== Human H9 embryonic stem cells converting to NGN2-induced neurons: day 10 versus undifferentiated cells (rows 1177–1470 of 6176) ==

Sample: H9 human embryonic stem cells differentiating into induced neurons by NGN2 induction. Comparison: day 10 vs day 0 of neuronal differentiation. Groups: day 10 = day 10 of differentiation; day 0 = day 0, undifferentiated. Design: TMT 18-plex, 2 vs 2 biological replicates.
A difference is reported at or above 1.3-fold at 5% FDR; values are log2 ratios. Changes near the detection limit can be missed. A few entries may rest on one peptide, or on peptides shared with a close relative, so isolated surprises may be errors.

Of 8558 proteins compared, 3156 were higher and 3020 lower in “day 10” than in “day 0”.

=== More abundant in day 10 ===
DOCK3 (Dedicator of cytokinesis protein 3): +2.1, 2/2 agree; SLC25A25 (Mitochondrial adenyl nucleotide antiporter SLC25A25): +2.1, 2/2 agree; MYL4 (Myosin light chain 4): +2.1, 2/2 agree; SOX11 (Transcription factor SOX-11): +2.1, 2/2 agree; TMTC4 (Protein O-mannosyl-transferase TMTC4): +2.1, 2/2 agree; ENO3 (Beta-enolase): +2.1, 2/2 agree; CORO1A (Coronin-1A): +2.1, 2/2 agree; LMTK3 (Serine/threonine-protein kinase LMTK3): +2.1, 2/2 agree; SIPA1L3 (Signal-induced proliferation-associated 1-like protein 3): +2.1, 2/2 agree; ACP2 (Lysosomal acid phosphatase): +2.1, 2/2 agree; SLC25A52 (Mitochondrial nicotinamide adenine dinucleotide transporter SLC25A52): +2.1, 2/2 agree; PLA2G6 (85/88 kDa calcium-independent phospholipase A2): +2.1, 2/2 agree; YOD1 (Ubiquitin thioesterase OTU1): +2.1, 2/2 agree; WLS (Protein wntless homolog): +2.1, 2/2 agree; CACNA1H (Voltage-dependent T-type calcium channel subunit alpha-1H): +2.1, 2/2 agree; XKR6 (XK-related protein 6): +2.1, 2/2 agree; AADAT (Kynurenine/alpha-aminoadipate aminotransferase, mitochondrial): +2.1, 2/2 agree; POMT2 (Protein O-mannosyl-transferase 2): +2.1, 2/2 agree.
USP30 (Ubiquitin carboxyl-terminal hydrolase 30): +2.1, 2/2 agree; ZNF358 (Zinc finger protein 358): +2.1, 2/2 agree; CIRBP (Cold-inducible RNA-binding protein): +2.1, 2/2 agree; HES6 (Transcription cofactor HES-6): +2.1, 2/2 agree; MFAP4 (Microfibril-associated glycoprotein 4): +2.1, 2/2 agree; NUDT18 (8-oxo-dGDP phosphatase NUDT18): +2.1, 2/2 agree; LDB1 (LIM domain-binding protein 1): +2.1, 2/2 agree; LPGAT1 (Acyl-CoA:lysophosphatidylglycerol acyltransferase 1): +2.1, 2/2 agree; KATNAL1 (Katanin p60 ATPase-containing subunit A-like 1): +2.1, 2/2 agree; GPRIN1 (G protein-regulated inducer of neurite outgrowth 1): +2.1, 2/2 agree; IDH2 (Isocitrate dehydrogenase [NADP], mitochondrial): +2.1, 2/2 agree; PPFIA3 (Liprin-alpha-3): +2.1, 2/2 agree; FAM171A1 (Protein FAM171A1): +2.1, 2/2 agree; AGA (N(4)-(beta-N-acetylglucosaminyl)-L-asparaginase): +2.1, 2/2 agree; ACHE (Acetylcholinesterase): +2.1, 2/2 agree; JAKMIP2 (Janus kinase and microtubule-interacting protein 2): +2.1, 2/2 agree; PRXL2A (Peroxiredoxin-like 2A): +2.1, 2/2 agree; BBS2 (BBSome complex member BBS2): +2.1, 2/2 agree.
MEF2A (Myocyte-specific enhancer factor 2A): +2.1, 2/2 agree; CACNB3 (Voltage-dependent L-type calcium channel subunit beta-3): +2.1, 2/2 agree; OPTN (Optineurin): +2.1, 2/2 agree; NEK7 (Serine/threonine-protein kinase Nek7): +2.1, 2/2 agree; ACOX2 (Peroxisomal acyl-coenzyme A oxidase 2): +2.1, 2/2 agree; SLC12A2 (Solute carrier family 12 member 2): +2.1, 2/2 agree; FBXL7 (F-box/LRR-repeat protein 7): +2.1, 2/2 agree; EPDR1 (Mammalian ependymin-related protein 1): +2.1, 2/2 agree; ZFHX3 (Zinc finger homeobox protein 3): +2.1, 2/2 agree; PURG (Purine-rich element-binding protein gamma): +2.1, 2/2 agree; ZNF362 (Zinc finger protein 362): +2.1, 2/2 agree; STX2 (Syntaxin-2): +2.1, 2/2 agree; DCXR (L-xylulose reductase): +2.1, 2/2 agree; PACC1 (Proton-activated chloride channel): +2.1, 2/2 agree; DYNLL1 (Dynein light chain 1, cytoplasmic): +2.1, 2/2 agree; GDAP1 (Ganglioside-induced differentiation-associated protein 1): +2.0, 2/2 agree; LANCL1 (Glutathione S-transferase LANCL1): +2.0, 2/2 agree; LYSMD1 (LysM and putative peptidoglycan-binding domain-containing protein 1): +2.0, 2/2 agree.
SOS2 (Son of sevenless homolog 2): +2.0, 2/2 agree; TRADD (Tumor necrosis factor receptor type 1-associated DEATH domain protein): +2.0, 2/2 agree; KIF5C (Kinesin heavy chain isoform 5C): +2.0, 2/2 agree; TECPR1 (Tectonin beta-propeller repeat-containing protein 1): +2.0, 2/2 agree; UQCRB (Cytochrome b-c1 complex subunit 7): +2.0, 2/2 agree; A0A6Q8PFP0 (readthrough, Cyclin N-terminal domain-containing protein): +2.0, 2/2 agree; TRIO (Triple functional domain protein): +2.0, 2/2 agree; FGD3 (FYVE, RhoGEF and PH domain-containing protein 3): +2.0, 2/2 agree; NAXD (ATP-dependent (S)-NAD(P)H-hydrate dehydratase): +2.0, 2/2 agree; FAS (Tumor necrosis factor receptor superfamily member 6): +2.0, 2/2 agree; NUDT14 (Uridine diphosphate glucose pyrophosphatase NUDT14): +2.0, 2/2 agree; LIMCH1 (LIM and calponin homology domains-containing protein 1): +2.0, 2/2 agree; MSRA (Mitochondrial peptide methionine sulfoxide reductase): +2.0, 2/2 agree; PCYOX1L (Prenylcysteine oxidase 1-like): +2.0, 2/2 agree; SCAPER (S phase cyclin A-associated protein in the endoplasmic reticulum): +2.0, 2/2 agree; FLRT3 (Leucine-rich repeat transmembrane protein FLRT3): +2.0, 2/2 agree; PHPT1 (14 kDa phosphohistidine phosphatase): +2.0, 2/2 agree; ABCA5 (Cholesterol transporter ABCA5): +2.0, 2/2 agree.
SCCPDH (Saccharopine dehydrogenase-like oxidoreductase): +2.0, 2/2 agree; ZNF516 (Zinc finger protein 516): +2.0, 2/2 agree; FHIT (Bis(5'-adenosyl)-triphosphatase): +2.0, 2/2 agree; PC (Pyruvate carboxylase, mitochondrial): +2.0, 2/2 agree; CACNG5 (Voltage-dependent calcium channel gamma-5 subunit): +2.0, 2/2 agree; AMOT (Angiomotin): +2.0, 2/2 agree; MBD2 (Methyl-CpG-binding domain protein 2): +2.0, 2/2 agree; TM7SF2 (Delta(14)-sterol reductase TM7SF2): +2.0, 2/2 agree; ZHX1 (Zinc fingers and homeoboxes protein 1): +2.0, 2/2 agree; FBXO41 (F-box only protein 41): +2.0, 2/2 agree; LYRM9 (LYR motif-containing protein 9): +2.0, 2/2 agree; PXDC1 (PX domain-containing protein 1): +2.0, 2/2 agree; H1-10 (Histone H1.10): +2.0, 2/2 agree; CTBS (Di-N-acetylchitobiase): +2.0, 2/2 agree; UFC1 (Ubiquitin-fold modifier-conjugating enzyme 1): +2.0, 2/2 agree; PLEKHG1 (Pleckstrin homology domain-containing family G member 1): +2.0, 2/2 agree; MARCKSL1 (MARCKS-related protein): +2.0, 2/2 agree; FLYWCH2 (FLYWCH family member 2): +2.0, 2/2 agree.
REEP2 (Receptor expression-enhancing protein 2): +2.0, 2/2 agree; ANKRD13A (Ankyrin repeat domain-containing protein 13A): +2.0, 2/2 agree; MN1 (Transcriptional activator MN1): +2.0, 2/2 agree; TMEM62 (Transmembrane protein 62): +2.0, 2/2 agree; NUTF2 (Nuclear transport factor 2): +2.0, 2/2 agree; ABR (Active breakpoint cluster region-related protein): +2.0, 2/2 agree; RBL2 (Retinoblastoma-like protein 2): +2.0, 2/2 agree; VPS26B (Vacuolar protein sorting-associated protein 26B): +2.0, 2/2 agree; KCNN3 (Small conductance calcium-activated potassium channel protein 3): +2.0, 2/2 agree; PGAP1 (GPI inositol-deacylase): +2.0, 2/2 agree; RFX2 (DNA-binding protein RFX2): +2.0, 2/2 agree; TIGD1 (Tigger transposable element-derived protein 1): +2.0, 2/2 agree; GALNT16 (Polypeptide N-acetylgalactosaminyltransferase 16): +2.0, 2/2 agree; PDZD2 (PDZ domain-containing protein 2): +2.0, 2/2 agree; SEC11C (Signal peptidase complex catalytic subunit SEC11C): +2.0, 2/2 agree; ITPRID2 (Protein ITPRID2): +1.9, 2/2 agree; VTI1A (Vesicle transport through interaction with t-SNAREs homolog 1A): +1.9, 2/2 agree; CPQ (Carboxypeptidase Q): +1.9, 2/2 agree.
ORMDL3 (ORM1-like protein 3): +1.9, 2/2 agree; CST3 (Cystatin-C): +1.9, 2/2 agree; NUDT19 (Acyl-coenzyme A diphosphatase NUDT19): +1.9, 2/2 agree; PTGS2 (Prostaglandin G/H synthase 2): +1.9, 2/2 agree; EFNB2 (Ephrin-B2): +1.9, 2/2 agree; MPPED2 (Metallophosphoesterase MPPED2): +1.9, 2/2 agree; CDH11 (Cadherin-11): +1.9, 2/2 agree; CD81 (CD81 antigen): +1.9, 2/2 agree; HINT3 (Adenosine 5'-monophosphoramidase HINT3): +1.9, 2/2 agree; LZTS1 (Leucine zipper putative tumor suppressor 1): +1.9, 2/2 agree; CPEB4 (Cytoplasmic polyadenylation element-binding protein 4): +1.9, 2/2 agree; SRR (Serine racemase): +1.9, 2/2 agree; TMX4 (Thioredoxin-related transmembrane protein 4): +1.9, 2/2 agree; PORCN (Protein-serine O-palmitoleoyltransferase porcupine): +1.9, 2/2 agree; ENC1 (Ectoderm-neural cortex protein 1): +1.9, 2/2 agree; SLC9A9 (Sodium/hydrogen exchanger 9): +1.9, 2/2 agree; DAPK2 (Death-associated protein kinase 2): +1.9, 2/2 agree; OSBPL7 (Oxysterol-binding protein-related protein 7): +1.9, 2/2 agree.
CDH2 (Cadherin-2): +1.9, 2/2 agree; HMGB2 (High mobility group protein B2): +1.9, 2/2 agree; OXR1 (Oxidation resistance protein 1): +1.9, 2/2 agree; SSBP4 (Single-stranded DNA-binding protein 4): +1.9, 2/2 agree; TRIM62 (E3 ubiquitin-protein ligase TRIM62): +1.9, 2/2 agree; XPA (DNA repair protein complementing XP-A cells): +1.9, 2/2 agree; SEMA6B (Semaphorin-6B): +1.9, 2/2 agree; CDH24 (Cadherin-24): +1.9, 2/2 agree; SSH1 (Protein phosphatase Slingshot homolog 1): +1.9, 2/2 agree; CBR4 (3-oxoacyl-[acyl-carrier-protein] reductase): +1.9, 2/2 agree; GID8 (Glucose-induced degradation protein 8 homolog): +1.9, 2/2 agree; BAG1 (BAG family molecular chaperone regulator 1): +1.9, 2/2 agree; ADCY9 (Adenylate cyclase type 9): +1.9, 2/2 agree; TBC1D20 (TBC1 domain family member 20): +1.9, 2/2 agree; LYRM7 (Complex III assembly factor LYRM7): +1.9, 2/2 agree; HYCC2 (Hyccin 2): +1.9, 2/2 agree; ARHGAP21 (Rho GTPase-activating protein 21): +1.9, 2/2 agree; VAMP2 (Vesicle-associated membrane protein 2): +1.9, 2/2 agree.
CLN5 (Bis(monoacylglycero)phosphate synthase CLN5): +1.9, 2/2 agree; PPP1R3F (Protein phosphatase 1 regulatory subunit 3F): +1.9, 2/2 agree; TTC28 (Tetratricopeptide repeat protein 28): +1.9, 2/2 agree.

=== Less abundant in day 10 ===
EIF2S3 (Eukaryotic translation initiation factor 2 subunit 3): -1.9, 2/2 agree; ERAL1 (GTPase Era, mitochondrial): -1.9, 2/2 agree; TSR3 (18S rRNA aminocarboxypropyltransferase): -1.9, 2/2 agree; UTP6 (U3 small nucleolar RNA-associated protein 6 homolog): -1.9, 2/2 agree; POLR1B (DNA-directed RNA polymerase I subunit RPA2): -1.9, 2/2 agree; CD2AP (CD2-associated protein): -1.9, 2/2 agree; HK2 (Hexokinase-2): -1.9, 2/2 agree; RAD51AP1 (RAD51-associated protein 1): -1.9, 2/2 agree; RGPD5 (RANBP2-like and GRIP domain-containing protein 5/6): -1.9, 2/2 agree; AATF (Protein AATF): -1.9, 2/2 agree; ZCCHC9 (Zinc finger CCHC domain-containing protein 9): -1.9, 2/2 agree; CHAF1B (Chromatin assembly factor 1 subunit B): -1.9, 2/2 agree; SLC6A15 (Sodium-dependent neutral amino acid transporter B(0)AT2): -1.9, 2/2 agree; ERCC6L (DNA excision repair protein ERCC-6-like): -1.9, 2/2 agree; SKA2 (Spindle and kinetochore-associated protein 2): -1.9, 2/2 agree.
TRIP10 (Cdc42-interacting protein 4): -1.9, 2/2 agree; IMP4 (U3 small nucleolar ribonucleoprotein protein IMP4): -1.9, 2/2 agree; PDE9A (High affinity cGMP-specific 3',5'-cyclic phosphodiesterase 9A): -1.9, 2/2 agree; ZHX2 (Zinc fingers and homeoboxes protein 2): -1.9, 2/2 agree; TRDMT1 (tRNA (cytosine(38)-C(5))-methyltransferase): -1.9, 2/2 agree; WDR74 (WD repeat-containing protein 74): -1.9, 2/2 agree; PSAT1 (Phosphoserine aminotransferase): -1.9, 2/2 agree; TGIF2 (Homeobox protein TGIF2): -1.9, 2/2 agree; METTL25 (Probable methyltransferase-like protein 25): -1.9, 2/2 agree; CEP170B (Centrosomal protein of 170 kDa protein B): -1.9, 2/2 agree; GMNN (Geminin): -1.9, 2/2 agree; KIF20A (Kinesin-like protein KIF20A): -1.9, 2/2 agree; PARD6B (Partitioning defective 6 homolog beta): -1.9, 2/2 agree; ZNF680 (Zinc finger protein 680): -1.9, 2/2 agree; ABT1 (Activator of basal transcription 1): -1.9, 2/2 agree.
KLHL7 (Kelch-like protein 7): -1.9, 2/2 agree; RBBP8 (DNA endonuclease RBBP8): -1.9, 2/2 agree; COBL (Protein cordon-bleu): -1.9, 2/2 agree; DNTTIP2 (Deoxynucleotidyltransferase terminal-interacting protein 2): -1.8, 2/2 agree; UTP3 (Something about silencing protein 10): -1.8, 2/2 agree; UCK2 (Uridine-cytidine kinase 2): -1.8, 2/2 agree; VASP (Vasodilator-stimulated phosphoprotein): -1.8, 2/2 agree; FGF13 (Fibroblast growth factor 13): -1.8, 2/2 agree; JMJD1C (Probable JmjC domain-containing histone demethylation protein 2C): -1.8, 2/2 agree; GOLPH3L (Golgi phosphoprotein 3-like): -1.8, 2/2 agree; TIMM17A (Mitochondrial import inner membrane translocase subunit Tim17-A): -1.8, 2/2 agree; CHD1 (Chromodomain-helicase-DNA-binding protein 1): -1.8, 2/2 agree; CDCA2 (Cell division cycle-associated protein 2): -1.8, 2/2 agree; XYLT2 (Xylosyltransferase 2): -1.8, 2/2 agree; SLC27A6 (Long-chain fatty acid transport protein 6): -1.8, 2/2 agree.
ZNF281 (Zinc finger protein 281): -1.8, 2/2 agree; MREG (Melanoregulin): -1.8, 2/2 agree; SHCBP1 (SHC SH2 domain-binding protein 1): -1.8, 2/2 agree; L3HYPDH (Trans-3-hydroxy-L-proline dehydratase): -1.8, 2/2 agree; PPIC (Peptidyl-prolyl cis-trans isomerase C): -1.8, 2/2 agree; NMI (N-myc-interactor): -1.8, 2/2 agree; MTRR (Methionine synthase reductase): -1.8, 2/2 agree; RECQL4 (ATP-dependent DNA helicase Q4): -1.8, 2/2 agree; AASS (Alpha-aminoadipic semialdehyde synthase, mitochondrial): -1.8, 2/2 agree; DDX54 (ATP-dependent RNA helicase DDX54): -1.8, 2/2 agree; EEF2K (Eukaryotic elongation factor 2 kinase): -1.8, 2/2 agree; RESF1 (Retroelement silencing factor 1): -1.8, 2/2 agree; BRIX1 (Ribosome biogenesis protein BRX1 homolog): -1.8, 2/2 agree; FRMD8 (FERM domain-containing protein 8): -1.8, 2/2 agree; ZNF622 (Cytoplasmic 60S subunit biogenesis factor ZNF622): -1.8, 2/2 agree.
G2E3 (G2/M phase-specific E3 ubiquitin-protein ligase): -1.8, 2/2 agree; RAB11FIP1 (Rab11 family-interacting protein 1): -1.8, 2/2 agree; NSD1 (Histone-lysine N-methyltransferase, H3 lysine-36 specific): -1.8, 2/2 agree; CENPF (Centromere protein F): -1.8, 2/2 agree; DNA2 (DNA replication ATP-dependent helicase/nuclease DNA2): -1.8, 2/2 agree; NUS1 (Dehydrodolichyl diphosphate synthase complex subunit NUS1): -1.8, 2/2 agree; CDCA8 (Borealin): -1.8, 2/2 agree; CEP70 (Centrosomal protein of 70 kDa): -1.8, 2/2 agree; WRN (Bifunctional 3'-5' exonuclease/ATP-dependent helicase WRN): -1.8, 2/2 agree; ZCCHC7 (Zinc finger CCHC domain-containing protein 7): -1.8, 2/2 agree; SINHCAF (SIN3-HDAC complex-associated factor): -1.8, 2/2 agree; NOP10 (H/ACA ribonucleoprotein complex subunit 3): -1.8, 2/2 agree; PLCG2 (1-phosphatidylinositol 4,5-bisphosphate phosphodiesterase gamma-2): -1.8, 2/2 agree; RBM41 (RNA-binding protein 41): -1.8, 2/2 agree; EIF2S2 (Eukaryotic translation initiation factor 2 subunit 2): -1.8, 2/2 agree.
RASSF3 (Ras association domain-containing protein 3): -1.8, 2/2 agree; PES1 (Pescadillo homolog): -1.8, 2/2 agree; TRIT1 (tRNA dimethylallyltransferase): -1.8, 2/2 agree; CKMT2 (Creatine kinase S-type, mitochondrial): -1.8, 2/2 agree; ZFHX2 (Zinc finger homeobox protein 2): -1.8, 2/2 agree; EPHB4 (Ephrin type-B receptor 4): -1.8, 2/2 agree; ARPC1B (Actin-related protein 2/3 complex subunit 1B): -1.8, 2/2 agree; KIF22 (Kinesin-like protein KIF22): -1.8, 2/2 agree; CCNB2 (G2/mitotic-specific cyclin-B2): -1.8, 2/2 agree; TES (Testin): -1.8, 2/2 agree; CBY1 (Protein chibby homolog 1): -1.8, 2/2 agree; PLS1 (Plastin-1): -1.8, 2/2 agree; PRKAR1B (cAMP-dependent protein kinase type I-beta regulatory subunit): -1.8, 2/2 agree; ZNF845 (Zinc finger protein 845): -1.8, 2/2 agree; CCDC86 (Coiled-coil domain-containing protein 86): -1.8, 2/2 agree.
CLUH (Clustered mitochondria protein homolog): -1.8, 2/2 agree; B3GALT1 (Beta-1,3-galactosyltransferase 1): -1.8, 2/2 agree; WDR12 (Ribosome biogenesis protein WDR12): -1.8, 2/2 agree; WDHD1 (WD repeat and HMG-box DNA-binding protein 1): -1.8, 2/2 agree; OLFM2 (Noelin-2): -1.8, 2/2 agree; NQO2 (Ribosyldihydronicotinamide dehydrogenase [quinone]): -1.8, 2/2 agree; DAXX (Death domain-associated protein 6): -1.8, 2/2 agree; TIMM13 (Mitochondrial import inner membrane translocase subunit Tim13): -1.8, 2/2 agree; C8orf33 (UPF0488 protein C8orf33): -1.8, 2/2 agree; FAM76B (Protein FAM76B): -1.8, 2/2 agree; NAT2 (Arylamine N-acetyltransferase 2): -1.7, 2/2 agree; AAAS (Aladin): -1.7, 2/2 agree; RFWD3 (E3 ubiquitin-protein ligase RFWD3): -1.7, 2/2 agree; WDR36 (WD repeat-containing protein 36): -1.7, 2/2 agree; PHLPP1 (PH domain leucine-rich repeat-containing protein phosphatase 1): -1.7, 2/2 agree.
ICE2 (Little elongation complex subunit 2): -1.7, 2/2 agree; SYNGR2 (Synaptogyrin-2): -1.7, 2/2 agree; BAK1 (Bcl-2 homologous antagonist/killer): -1.7, 2/2 agree; RCL1 (RNA 3'-terminal phosphate cyclase-like protein): -1.7, 2/2 agree; ZNF496 (Zinc finger protein 496): -1.7, 2/2 agree; MYSM1 (Deubiquitinase MYSM1): -1.7, 2/2 agree; RPUSD4 (Pseudouridylate synthase RPUSD4, mitochondrial): -1.7, 2/2 agree; RANBP2 (E3 SUMO-protein ligase RanBP2): -1.7, 2/2 agree; MTA3 (Metastasis-associated protein MTA3): -1.7, 2/2 agree; DZIP3 (E3 ubiquitin-protein ligase DZIP3): -1.7, 2/2 agree; ITGA3 (Integrin alpha-3): -1.7, 2/2 agree; MCL1 (Induced myeloid leukemia cell differentiation protein Mcl-1): -1.7, 2/2 agree; POLR1A (DNA-directed RNA polymerase I subunit RPA1): -1.7, 2/2 agree; SSRP1 (FACT complex subunit SSRP1): -1.7, 2/2 agree; MYCN (N-myc proto-oncogene protein): -1.7, 2/2 agree.
PLS3 (Plastin-3): -1.7, 2/2 agree; PUM3 (Pumilio homolog 3): -1.7, 2/2 agree; BTF3 (Transcription factor BTF3): -1.7, 2/2 agree; RECQL5 (ATP-dependent DNA helicase Q5): -1.7, 2/2 agree; LUZP1 (Leucine zipper protein 1): -1.7, 2/2 agree; AHCTF1 (Protein ELYS): -1.7, 2/2 agree; ERICH1 (Glutamate-rich protein 1): -1.7, 2/2 agree; REXO2 (Oligoribonuclease, mitochondrial): -1.7, 2/2 agree; MYO5C (Unconventional myosin-Vc): -1.7, 2/2 agree; TEDC1 (Tubulin epsilon and delta complex protein 1): -1.7, 2/2 agree; RRS1 (Ribosome biogenesis regulatory protein homolog): -1.7, 2/2 agree; SMTN (Smoothelin): -1.7, 2/2 agree; GEMIN7 (Gem-associated protein 7): -1.7, 2/2 agree; DNMT3A (DNA (cytosine-5)-methyltransferase 3A): -1.7, 2/2 agree; NOM1 (Nucleolar MIF4G domain-containing protein 1): -1.7, 2/2 agree.
KCMF1 (E3 ubiquitin-protein ligase KCMF1): -1.7, 2/2 agree; FADS2 (Acyl-CoA 6-desaturase): -1.7, 2/2 agree; PRKCQ (Protein kinase C theta type): -1.7, 2/2 agree; WDR4 (tRNA (guanine-N(7)-)-methyltransferase non-catalytic subunit WDR4): -1.7, 2/2 agree; DDR1 (Epithelial discoidin domain-containing receptor 1): -1.7, 2/2 agree; UTP11 (Probable U3 small nucleolar RNA-associated protein 11): -1.7, 2/2 agree; MMP16 (Matrix metalloproteinase-16): -1.7, 2/2 agree; TRIM25 (E3 ubiquitin/ISG15 ligase TRIM25): -1.7, 2/2 agree; SCD (Stearoyl-CoA desaturase): -1.7, 2/2 agree; FBLL1 (RNA 2'-O-methyltransferase FBLL1): -1.7, 2/2 agree; PXDN (Peroxidasin homolog): -1.7, 2/2 agree; FUOM (Fucose mutarotase): -1.7, 2/2 agree.